## Synrg Synergin gamma, Rattus norvegicus

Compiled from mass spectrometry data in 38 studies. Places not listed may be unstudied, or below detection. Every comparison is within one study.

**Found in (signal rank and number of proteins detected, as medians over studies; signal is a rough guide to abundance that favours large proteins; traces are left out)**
visual cortex  #660 of 1900 (1 study)
medial amygdala  #1500 of 4500 (1 study)
neurointermediate lobe of pituitary  #2000 of 7400 (2 studies, 1800 to 2200)
nucleus accumbens  #1900 of 5900 (2 studies, 1800 to 1900)
lateral septum  #1500 of 3800 (1 study)
kidney  #2200 of 7300 (3 studies, 1800 to 2800)
frontal cortex  #2100 of 5800 (2 studies, 1300 to 2900)
brain  #2200 of 6100 (2 studies, 1400 to 3000)
spermatocytes  #2000 of 4300 (1 study)
spermatids  #2000 of 4200 (1 study)
hippocampus  #2200 of 4800 (7 studies, 1100 to 3400)
PC12 cells  #1700 of 2900 (2 studies, 880 to 2600)
cultured neuronal cells  #2600 of 6300 (1 study)
cortical neurons  #2300 of 4700 (1 study)
spinal cord  #2900 of 6600 (3 studies, 1800 to 4400)
INS-1 832/13 cells  #2000 of 3200 (1 study)
submandibular gland  #2600 of 4700 (1 study)
medial prefrontal cortex  #2800 of 4500 (1 study)
heart  #3400 of 6500 (2 studies, 3200 to 3700)
NR8383 cells  #3300 of 6000 (1 study)
cardiomyocytes  #3200 of 5500 (1 study)
primitive heart tube  #3900 of 7100 (1 study)
cerebellum molecular layer  #3400 of 5100 (1 study)
heart primordium  #4100 of 7200 (1 study)
right atrium  #3800 of 5700 (1 study)
left atrium  #3900 of 5600 (1 study)
kidney tubules  #4100 of 5900 (1 study)
INS-1E cells  #5400 of 10000 (1 study)

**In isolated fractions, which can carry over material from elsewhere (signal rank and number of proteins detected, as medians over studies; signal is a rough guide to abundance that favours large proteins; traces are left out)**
frontal cortex, synaptosomes  #1400 of 6700 (1 study)

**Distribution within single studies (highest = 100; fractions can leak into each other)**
fractions of INS-1E cells: cytoplasm 100, whole 38, nucleus 29, membranes 12

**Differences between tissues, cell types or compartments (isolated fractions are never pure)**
cytoplasm vs total lysate — Rattus norvegicus INS-1E cells — 2x higher (n=3)
membrane fraction vs total lysate — Rattus norvegicus INS-1E cells — 3.6x lower (n=3)

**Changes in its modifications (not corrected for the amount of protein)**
S1021 phosphorylation (Q9JKC9): hyperosmotic stress vs untreated — differentiated rat L6 myotubes — 1.9x lower (n=3)
S1100 and/or S1102 phosphorylation (Q9JKC9): hyperosmotic stress vs untreated — differentiated rat L6 myotubes — 5.2x higher (n=3)